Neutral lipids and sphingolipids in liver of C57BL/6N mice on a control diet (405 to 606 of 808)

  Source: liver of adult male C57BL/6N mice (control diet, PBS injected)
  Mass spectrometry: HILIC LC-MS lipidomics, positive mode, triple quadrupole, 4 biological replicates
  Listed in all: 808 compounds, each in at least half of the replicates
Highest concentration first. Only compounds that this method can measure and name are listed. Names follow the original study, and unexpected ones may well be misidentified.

  TG 20:2_36:5
  TG 22:5_38:4
  TG 16:1_40:4
  TG 20:4_34:4
  TG 16:0_42:10
  TG 22:4_36:1
  DG 16:0_22:0
  DG 20:1_22:6
  TG 22:5_38:5
  TG 18:2_40:9
  TG 22:5_36:5
  TG 20:5_38:6
  TG 20:2_38:4
  DG 20:1_20:4
  TG 16:1_40:2
  TG 18:2_36:0
  DG 14:0_16:1
  TG 16:1_42:8
  TG 20:2_38:3
  TG 20:2_38:5
  TG 16:1_38:8
  TG 18:0_40:8
  TG 18:3_40:8
  TG 20:4_40:5
  TG 20:5_38:5
  TG 20:2_32:0
  DG 14:0_20:5
  DG 18:3_18:3
  TG 20:2_38:2
  TG 18:1_42:5
  TG 20:5_38:4
  Cer 18:1;O2/18:0
  TG 20:2_38:6
  TG 18:3_34:4
  DG 20:4_22:2
  DG 16:1_22:1
  MG 18:2
  TG 22:6_40:5
  DG 20:2_22:5
  DG 16:1_20:5
  TG 20:4_38:7
  TG 20:5_32:2
  TG 22:5_38:3
  TG 22:2_36:2
  TG 20:5_38:3
  TG 16:1_40:3
  TG 22:4_32:0
  DG 20:0_20:3
  TG 22:4_32:2
  DG 16:1_20:2
  HexCer 18:1;O2/20:2
  TG 18:0_34:4
  TG 22:4_38:6
  TG 18:1_42:9
  TG 22:5_38:2
  TG 22:2_36:3
  TG 20:5_32:0
  DG 20:2_22:2
  TG 20:4_40:4
  TG 16:0_42:5
  TG 20:5_36:1
  DG 18:0_22:4
  TG 16:0_44:12
  TG 20:3_34:4
  TG 18:0_40:5
  DG 14:0_18:3
  TG 22:4_38:4
  DG 20:0_22:0
  Cer 18:1;O2/22:6
  TG 20:5_36:5
  DG 20:2_22:6
  TG 16:0_40:10
  Cer 18:0;O2/24:1
  SM 18:1;O2/16:1
  TG 22:4_38:5
  TG 22:4_36:5
  DG 14:0_20:3
  TG 20:3_40:7
  TG 18:0_38:7
  TG 16:0_44:10
  TG 20:5_38:2
  MG 16:1
  TG 18:1_40:10
  TG 22:5_40:7
  MG 20:5
  TG 18:2_42:5
  DG 20:0_20:0
  DG 20:3_22:5
  DG 20:2_20:5
  DG 18:3_20:1
  TG 20:3_40:8
  TG 22:2_32:2
  TG 18:3_40:5
  TG 20:2_34:4
  TG 20:5_40:6
  TG 18:3_38:7
  DG 20:1_20:1
  TG 22:2_36:4
  DG 18:3_22:5
  DG 20:1_22:2
  HexCer 18:1;O2/22:3
  TG 16:0_44:11
  TG 18:2_42:9
  TG 20:3_40:6
  TG 18:0_42:7
  TG 18:0_40:4
  TG 20:5_40:8
  DG 20:0_20:2
  Cer 18:1;O2/18:2
  TG 22:6_36:6
  TG 20:2_40:6
  TG 18:1_42:10
  TG 22:4_38:3
  TG 16:1_40:9
  Cer 18:1;O2/16:1
  TG 18:1_44:7
  TG 22:4_34:0
  TG 18:3_42:7
  TG 18:1_42:4
  TG 18:0_36:6
  TG 22:6_40:4
  TG 20:5_40:7
  HexCer 18:1;O2/18:0
  MG 22:2
  TG 20:2_40:7
  TG 20:4_36:6
  TG 22:2_34:3
  TG 20:3_38:7
  TG 18:3_40:4
  TG 22:6_42:7
  TG 22:5_38:7
  TG 22:4_38:2
  SM 18:1;O2/20:1
  TG 22:5_34:4
  DG 20:0_22:4
  Cer 18:0;O2/24:0
  TG 18:2_42:4
  TG 20:4_40:2
  TG 20:3_40:5
  TG 18:3_40:2
  TG 16:1_42:9
  TG 18:3_42:6
  TG 18:2_42:10
  DG 22:2_22:2
  TG 18:2_44:7
  TG 22:6_42:6
  TG 18:0_40:3
  TG 16:0_44:9
  TG 22:2_34:4
  TG 18:0_42:8
  TG 20:2_40:8
  Cer 18:1;O2/16:2
  TG 20:5_34:4
  SM 18:1;O2/18:1
  TG 22:5_40:6
  TG 22:4_34:4
  TG 20:4_40:3
  TG 16:0_44:8
  TG 16:0_42:11
  DG 20:1_22:5
  TG 22:2_32:1
  DG 20:2_20:2
  TG 18:1_44:8
  TG 18:2_40:10
  TG 22:5_40:8
  TG 18:0_40:2
  TG 22:6_40:9
  DG 22:2_22:6
  TG 20:2_36:6
  TG 22:6_40:2
  TG 20:4_42:7
  TG 18:1_44:10
  DG 20:3_22:0
  TG 18:1_44:12
  TG 18:0_38:8
  TG 20:2_40:5
  TG 20:3_42:7
  TG 18:3_42:8
  TG 18:0_42:9
  Cer 18:0;O2/22:0
  TG 22:2_36:5
  TG 20:3_40:4
  TG 22:6_38:8
  Cer 18:0;O2/16:0
  TG 18:2_44:9
  TG 18:3_40:3
  TG 22:5_40:5
  TG 22:4_40:6
  TG 20:4_38:8
  TG 18:2_42:11
  TG 22:4_40:7
  TG 16:1_42:5
  TG 18:2_44:11
  SM 18:1;O2/14:0
  TG 20:2_38:7
  TG 18:3_36:6
  TG 18:3_38:8
  TG 22:6_42:8
  TG 18:1_42:11
  TG 20:5_38:7
  TG 18:0_40:9
  MG 22:1